Homo sapiens Tetraspanin-18 (TSPAN18)

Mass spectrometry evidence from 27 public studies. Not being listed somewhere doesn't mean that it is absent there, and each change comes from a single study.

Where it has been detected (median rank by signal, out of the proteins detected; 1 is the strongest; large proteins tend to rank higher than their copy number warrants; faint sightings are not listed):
- CA1 region of hippocampus; rank 1700 of 5300 (1 study)
- thoracic aorta; rank 2100 of 6800 (1 study)
- hippocampus; rank 1900 of 5300 (1 study)
- neural stem cells; rank 2900 of 8400 (2 studies, 1700 to 4200)
- left ventricle; rank 2800 of 6700 (2 studies, 2300 to 3300)
- iPSC-derived neurons; rank 3100 of 8100 (3 studies, 2400 to 3200)
- NT2-D1 cells; rank 2700 of 5000 (1 study)
- endothelial colony forming cells; rank 3800 of 8300 (1 study)
- cardiac endothelial cells; rank 4800 of 8400 (1 study)
- liver endothelial cells; rank 5000 of 8400 (1 study)
- HUVEC; rank 5100 of 8500 (1 study)
- cardiac organoids; rank 4500 of 6600 (1 study)
- lung endothelial cells; rank 5200 of 8500 (1 study)
- kidney endothelial cells; rank 5300 of 8500 (1 study)
- blood outgrowth endothelial cells; rank 5400 of 8300 (1 study)
- cerebral organoids; rank 5400 of 7800 (1 study)
- SK-MEL-28 cells; rank 7200 of 11000 (1 study)
- iPSC-derived cardiomyocytes; rank 7500 of 11000 (1 study)

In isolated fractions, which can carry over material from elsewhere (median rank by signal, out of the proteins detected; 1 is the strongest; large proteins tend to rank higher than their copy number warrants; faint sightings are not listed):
- C91/PL cells, virions (Homo sapiens with Human T-lymphotropic virus 1); rank 110 of 2100 (1 study)
- BJAB cells, cell surface; rank 89 of 940 (1 study)
- NBL-S cells, plasma membrane; rank 460 of 4800 (1 study)
- SH-SY5Y cells, cell surface; rank 380 of 2300 (1 study)
- NGP cells, plasma membrane; rank 1100 of 5500 (1 study)
- SK-N-BE(2)-C cells, plasma membrane; rank 1200 of 4900 (1 study)
- neuroblastoma xenograft, plasma membrane; rank 1300 of 4300 (1 study)
- LAPC-4 cells, extracellular vesicles; rank 1600 of 5600 (1 study)

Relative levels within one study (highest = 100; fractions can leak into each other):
- fractions of neural stem cells: nucleus 100, whole 55, cytosol 48

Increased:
- C9ORF72 frontotemporal dementia vs control — synaptosomes from postmortem human frontal cortex — 2.3× (n=10)
- day 3 of neuronal differentiation vs undifferentiated iPSCs — human KOLF2.1J iPSCs differentiated into neurons in culture — 10× (n=5)
- day 7 of neuronal differentiation vs undifferentiated iPSCs — human KOLF2.1J iPSCs differentiated into neurons in culture — 14× (n=5)
- day 10 of neuronal differentiation vs undifferentiated iPSCs — human KOLF2.1J iPSCs differentiated into neurons in culture — 15× (n=5)
- day 14 of neuronal differentiation vs undifferentiated iPSCs — human KOLF2.1J iPSCs differentiated into neurons in culture — 16× (n=5); this study has 2 more such comparisons
- day 7 of differentiation vs day 0 iPSCs — human Ff-I01 iPSCs differentiated into hepatocyte-like cells in 2D culture — 1.4× (n=3)
- day 11 of differentiation vs day 0 iPSCs — human Ff-I01 iPSCs differentiated into hepatocyte-like cells in 2D culture — 1.9× (n=3)
- day 13 of differentiation vs day 0 iPSCs — human Ff-I01 iPSCs differentiated into hepatocyte-like cells in 2D culture — 2.4× (n=3)
- day 15 of differentiation vs day 0, wild type — human LUHMES cells differentiated towards neurons in culture — quantified only in WT day 15 (n=3)
- retinoic acid in 10% FBS for 6 days vs undifferentiated — human SH-SY5Y neuroblastoma cells — 2.3× (n=3)

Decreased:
- large cell carcinoma vs adenocarcinoma — early-stage non-small cell lung cancer tumours — 1.4× (n=22)

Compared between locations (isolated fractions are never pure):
- density fraction 4 (endo-lysosomal-enriched EVs) vs fraction 1 (plasma membrane-enriched EVs) — extracellular vesicles isolated by density gradient from postmortem brain tissue of individuals with Alzheimer's disease — 2.1× higher (n=8)
- nucleus vs whole cell input — human neural stem cells — 1.8× higher (n=4)
- nucleus vs cytosol — human neural stem cells — 2× higher (n=4)